UP6, F17F16.6 protein, Arabidopsis thaliana [Q9FWQ7]

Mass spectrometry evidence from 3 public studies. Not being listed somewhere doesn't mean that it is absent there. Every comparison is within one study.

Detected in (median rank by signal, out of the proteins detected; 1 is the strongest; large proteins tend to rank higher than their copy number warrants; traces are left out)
seed [no. 3500 of 7800 (1 study)]
leaf [no. 2500 of 3700 (1 study)]

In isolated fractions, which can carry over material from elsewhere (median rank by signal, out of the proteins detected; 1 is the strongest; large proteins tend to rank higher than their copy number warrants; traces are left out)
seed, monosomes [no. 1300 of 6300 (1 study)]
seed, polysomes [no. 1500 of 5300 (1 study)]